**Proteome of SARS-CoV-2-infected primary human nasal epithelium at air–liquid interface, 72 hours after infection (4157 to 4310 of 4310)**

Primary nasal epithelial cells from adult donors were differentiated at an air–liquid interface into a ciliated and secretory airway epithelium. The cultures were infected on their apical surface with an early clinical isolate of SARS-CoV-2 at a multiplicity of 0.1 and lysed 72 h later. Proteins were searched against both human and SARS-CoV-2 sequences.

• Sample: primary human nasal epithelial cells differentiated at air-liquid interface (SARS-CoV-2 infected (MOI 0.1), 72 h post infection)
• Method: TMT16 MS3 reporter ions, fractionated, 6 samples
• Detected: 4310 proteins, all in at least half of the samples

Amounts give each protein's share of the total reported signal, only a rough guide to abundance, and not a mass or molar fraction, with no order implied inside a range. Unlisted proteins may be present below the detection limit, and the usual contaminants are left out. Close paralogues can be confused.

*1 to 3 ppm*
gene_name	accession
ADSS1	Q8N142
ALOX15B	O15296
AP4E1	Q9UPM8
ATG5	Q9H1Y0
BMS1	Q14692
C17orf75	Q9HAS0
C5orf22	Q49AR2
CAB39L	Q9H9S4
CDC40	O60508
CEACAM6	P40199
CEP162	Q5TB80
CLCN7	P51798
CNOT11	Q9UKZ1
CTSV	O60911
CUL9/CUL7	Q8IWT3
DDX20	Q9UHI6
DMAP1	Q9NPF5
EDC4	Q6P2E9
EFL1	Q7Z2Z2
EGLN1	Q9GZT9
ELMO2	Q96JJ3
EXOSC2	Q13868
FNBP1	Q96RU3
GCC2	Q8IWJ2
GEMIN5	Q8TEQ6
GOLIM4	O00461
GTF3C1	Q12789
HELZ2	Q9BYK8
IMP3	Q9NV31
ITPR1/ITPR2	Q14643
MAPRE2	Q15555
MCM3	P25205
MCM6	Q14566
MCMBP	Q9BTE3
MEGF8	Q7Z7M0
MIA2	Q96PC5
MID1/MID2	O15344
MMP14	P50281
MSH3	P20585
MYO9B	Q13459
NAA25	Q14CX7
NFXL1	Q6ZNB6
NMNAT1	Q9HAN9
NUDT16/NUDT16L1	Q96DE0
NUP58	Q9BVL2
OGA	O60502
PCNT	O95613
PPP4R2	Q9NY27
RBBP5	Q15291
RWDD4	Q6NW29
SARAF	Q96BY9
SDF2L1	Q9HCN8
SELENOS	Q9BQE4
SLC30A5	Q8TAD4
SLC4A1AP	Q9BWU0
TLE3	Q04726
TMF1	P82094
TMX2	Q9Y320
TRIM32	Q13049
TRMT61A	Q96FX7
TRPM4	Q8TD43
TSC2	P49815
UBL3	O95164
UFSP2	Q9NUQ7
VAV2	P52735
VPS45	Q9NRW7
WRAP53	Q9BUR4
ZGPAT	Q8N5A5
ZNRF2	Q8NHG8

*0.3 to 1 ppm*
gene	accession
ADGRE5	P48960
AHCTF1	Q8WYP5
ALPL	P05186
AMPD2	Q01433
ARHGAP39	Q9C0H5
ARHGEF2	Q92974
ARMC2	Q8NEN0
ARRB1	P49407
ATP6V1F	Q16864
CEACAM1	P13688
CEP170	Q5SW79
CFAP119	A1A4V9
CFAP221	Q4G0U5
CIAO2B	Q9Y3D0
CLCA4	Q14CN2
CLIC3	O95833
CPNE8	Q86YQ8
CRACR2B	Q8N4Y2
CRBN	Q96SW2
DIP2A	Q14689
DMRTA2	Q96SC8
DNAJC21	Q5F1R6
DST	Q03001
DTX3	Q8N9I9
EIF2D	P41214
ELAC2	Q9BQ52
ESPN	B1AK53
FAM83E	Q2M2I3
FER	P16591
FN3K	Q9H479
GTPBP6	O43824
HECTD1	Q9ULT8
KAT7	O95251
KCNRG	Q8N5I3
KCTD18	Q6PI47
LAS1L	Q9Y4W2
LYAR	Q9NX58
MAP4K4	O95819
MBLAC2	Q68D91
MLPH	Q9BV36
NEK4	P51957
NHS	Q6T4R5
NUP85	Q9BW27
OGFOD2	Q6N063
PCIF1	Q9H4Z3
PDF	Q9HBH1
PHF14	O94880
POGZ	Q7Z3K3
PPP1R14B	Q96C90
PSEN1	P49768
PTEN	P60484
RBFOX2	O43251
RIN1	Q13671
RTKN	Q9BST9
SCAI	Q8N9R8
SEC14L3	Q9UDX4
SLC11A2	P49281
SLC1A4	P43007
SLC4A11	Q8NBS3
SLC7A2	P52569
SMN1	Q16637
SPAST	Q9UBP0
TBC1D13	Q9NVG8
TECPR1	Q7Z6L1
TIMM8B	Q9Y5J9
TOM1L1	O75674
TRAF3IP2	O43734
TRIP11	Q15643
TTC27	Q6P3X3
TUBGCP3	Q96CW5
UBTD2	Q8WUN7
VPS13A	Q96RL7
VRK2	Q86Y07
WDR26	Q9H7D7
WNT9A	O14904
ZNF830	Q96NB3

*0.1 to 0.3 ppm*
gene	accession
DNMT1	P26358
GNPDA2	Q8TDQ7
RETREG2	Q8NC44
SMC6	Q96SB8
SPAG9	O60271
ZNRD2	O60232

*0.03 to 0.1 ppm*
gene	accession
MED24	O75448
TTC4	O95801
UNC13D	Q70J99